**Saccharomyces cerevisiae Inactive alanine aminotransferase (ALT2)**

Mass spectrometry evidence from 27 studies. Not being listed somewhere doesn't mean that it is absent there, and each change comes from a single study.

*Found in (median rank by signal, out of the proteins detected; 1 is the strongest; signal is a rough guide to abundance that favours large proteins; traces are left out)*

meiotic cells; no. 1200 of 2600 (1 study)
cultured cells; no. 2200 of 3800 (24 studies, middle half 1700 to 2600)

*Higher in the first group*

whole cells of Saccharomyces cerevisiae strain BY4741; oleate vs glucose as carbon source: 8.1x (n=4)

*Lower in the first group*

wild-type Saccharomyces cerevisiae cells grown in SCD medium; tunicamycin (4 h) vs untreated: 5.9x (n=4)
wild-type Saccharomyces cerevisiae cells grown in SCD medium; rpn4 deletion vs wild type, both untreated: 1.9x (n=4)
wild-type Saccharomyces cerevisiae cells grown in SCD medium; tunicamycin (4 h) vs untreated, in rpn4 deletion cells: 2.6x (n=4)
Saccharomyces cerevisiae cells grown in synthetic complete glucose medium; ups1Δ vs wild type: 1.6x (n=4)
Saccharomyces cerevisiae cells; 42 °C for 60 min vs 25 °C, wild type: quantified only in WT soluble 25C (n=3)
Saccharomyces cerevisiae cells; 42 °C for 60 min vs 25 °C, Hsf1-depleted Msn2/4-deleted cells: quantified only in Mutant soluble 25C (n=3)
Saccharomyces cerevisiae cells; 37 °C for 60 min vs 25 °C, Hsf1-depleted Msn2/4-deleted cells: quantified only in Mutant soluble 25C (n=3)